## rpoB (DNA-directed RNA polymerase subunit beta), Escherichia coli

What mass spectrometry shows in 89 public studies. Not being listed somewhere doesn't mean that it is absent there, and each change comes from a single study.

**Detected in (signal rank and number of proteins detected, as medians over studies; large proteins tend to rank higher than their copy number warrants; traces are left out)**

- cultured cells (Escherichia coli with Piromyces finnis); rank 11 of 1600 (1 study)
- cultured cells (Escherichia coli with Escherichia virus T7); rank 24 of 2700 (1 study)
- cultured cells; rank 37 of 1600 (72 studies, middle half 22 to 100)
- cultured cells (Escherichia coli with Eggerthella lenta); rank 39 of 1300 (1 study)
- biofilm; rank 62 of 2100 (2 studies, 46 to 79)
- cultured cells (Escherichia coli with Escherichia phage hildybeyeler); rank 170 of 2400 (1 study)
- SNU-C5 cells (Homo sapiens with Escherichia coli); rank 1100 of 9100 (1 study)
- adhered cells; rank 440 of 950 (1 study)

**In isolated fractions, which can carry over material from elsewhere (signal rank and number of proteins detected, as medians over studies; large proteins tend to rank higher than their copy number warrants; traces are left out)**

- cultured cells, membrane vesicles, gradient fraction 2; rank 4 of 760 (1 study)
- cultured cells, 20S particles; rank 6 of 1100 (1 study)
- cultured cells, OOPS interphase; rank 6 of 1100 (1 study)
- cultured cells, membrane vesicles, gradient fraction 11; rank 13 of 1900 (1 study)
- culture medium (Escherichia phage lambda with Escherichia coli); rank 12 of 1500 (1 study)
- cultured cells, membrane vesicles, gradient fraction 8; rank 16 of 2000 (1 study)
- cultured cells, membrane vesicles; rank 16 of 1500 (1 study)
- cultured cells, membrane vesicles, gradient fraction 7; rank 20 of 2000 (1 study)
- cultured cells, membrane vesicles, gradient fraction 10; rank 17 of 1100 (1 study)
- cultured cells, membrane vesicles, gradient fraction 3; rank 21 of 1600 (1 study)
- cultured cells, inclusion bodies; rank 20 of 1100 (1 study)
- cultured cells, 40S particles; rank 21 of 1000 (1 study)
- cultured cells, 30S ribosomal particles; rank 22 of 1000 (1 study)
- cultured cells, membrane vesicles, gradient fraction 6; rank 38 of 2000 (1 study)
- colony biofilm, outer membrane and extracellular matrix; rank 22 of 610 (1 study)
- cultured cells, protein aggregates; rank 48 of 2400 (1 study)
- cultured cells, Tris-soluble fraction; rank 38 of 830 (1 study)
- cultured cells, membrane vesicles, gradient fraction 5; rank 65 of 2000 (1 study)
- cultured cells, 50S ribosomal particles; rank 54 of 860 (1 study)
- cultured cells, membrane vesicles, gradient fraction 4; rank 84 of 2000 (1 study)
- cultured cells, soluble high molecular weight fraction; rank 95 of 1800 (1 study)
- cultured cells, membranes; rank 98 of 1600 (2 studies, 18 to 180)
- cultured cells, soluble fraction; rank 130 of 2100 (1 study)
- cultured cells, ribosomes; rank 98 of 660 (1 study)
- cultured cells, insoluble fraction; rank 160 of 1500 (4 studies, 15 to 390)
- cultured cells, extracellular vesicles; rank 160 of 750 (1 study)
- cultured cells, Tris/SDS-soluble fraction; rank 180 of 650 (1 study)

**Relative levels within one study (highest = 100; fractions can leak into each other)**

- fractions of cultured cells: membrane vesicles, gradient fraction 2 100, membrane vesicles, gradient fraction 3 36, membrane vesicles 36, membrane vesicles, gradient fraction 8 34, down to membrane vesicles, gradient fraction 4 18
- fractions of cultured cells: Tris-soluble fraction 100, Tris/SDS-soluble fraction 32, Tris/Triton X-100-soluble fraction 4

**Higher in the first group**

- 90 min outgrowth vs stationary phase (0 min) — Escherichia coli K-12 cells growing in LB — 1.9x (n=2)
- rpoB H526Y mutant vs wild type — Escherichia coli MG1655 cultures grown to mid-log phase — 1.6x (n=3)
- RNase digestion vs no RNase — OOPS interphase (protein-RNA adducts) from UV-cross-linked Escherichia coli cells — 1.5x (n=4)
- evolved K4Me2 vs K4e parental strain, during mevalonate production — engineered formatotrophic Escherichia coli K4 strains carrying the mevalonate pathway plasmid — 1.8x (n=4)
- EPEC-0 infection (2 h) vs uninfected — human SNU-C5 colorectal cancer cells — 11x (n=2)
- EPEC-1 infection (2 h) vs uninfected — human SNU-C5 colorectal cancer cells — 53x (n=2)
- EPEC-2 infection (2 h) vs uninfected — human SNU-C5 colorectal cancer cells — 44x (n=2)
- EPEC-1 TirAA infection (2 h) vs uninfected — human SNU-C5 colorectal cancer cells — 65x (n=2)

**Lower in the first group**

- strain LY177 vs strain BW25113, both in glucose — Escherichia coli cells grown in M9 minimal medium — 2.7x (n=3)

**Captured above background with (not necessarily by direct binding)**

- RpoB-SPA pull-down vs untagged K12 mock pull-down — anti-FLAG pull-downs from Escherichia coli K12 lysate with TEV elution — 450x (n=3, technical repeats)
- RpoC-3xFLAG pull-down vs no-FLAG control pull-down — anti-FLAG pull-downs from formaldehyde-crosslinked Escherichia coli MG1655 cultures — 80x (n=3)
- CedA-3xFLAG pull-down vs no-FLAG control pull-down — anti-FLAG pull-downs from formaldehyde-crosslinked Escherichia coli MG1655 cultures — 3.4x (n=3)
- Resc4 pull-down vs column without bait — soluble lysate of Escherichia coli on Ni-NTA columns — 8x (n=2)

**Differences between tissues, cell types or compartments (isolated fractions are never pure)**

- Tris/Triton X-100-soluble fraction vs Tris-soluble fraction — Escherichia coli K-12 MG1655 cells grown in LB to early stationary phase — 19x lower (n=3)
- Tris/SDS-soluble fraction vs Tris-soluble fraction — Escherichia coli K-12 MG1655 cells grown in LB to early stationary phase — 2.9x lower (n=3)